Pcdhgb2 Protocadherin gamma B2, Mus musculus

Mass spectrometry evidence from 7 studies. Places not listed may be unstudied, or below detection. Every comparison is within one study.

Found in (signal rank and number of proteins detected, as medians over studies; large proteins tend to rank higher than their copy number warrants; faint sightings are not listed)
- cerebrospinal fluid [#860 of 1900 (1 study)]
- lung [#4000 of 9700 (1 study)]
- cortical neurons [#3900 of 6000 (1 study)]
- lung fibroblasts [#4600 of 7100 (1 study)]
- thoracic aorta [#5100 of 7900 (1 study)]

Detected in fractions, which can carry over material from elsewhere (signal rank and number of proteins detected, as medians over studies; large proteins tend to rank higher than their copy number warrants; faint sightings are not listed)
- B16-F10 cells, extracellular vesicles [#210 of 1300 (1 study)]
- cancer-associated fibroblasts, culture medium [#950 of 3400 (1 study)]

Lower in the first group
- 32 °C vs 37 °C, both in 350 mOsm/l medium — quiescent primary lung fibroblasts from mice, grown to confluence in culture — 1.6-fold (n=2)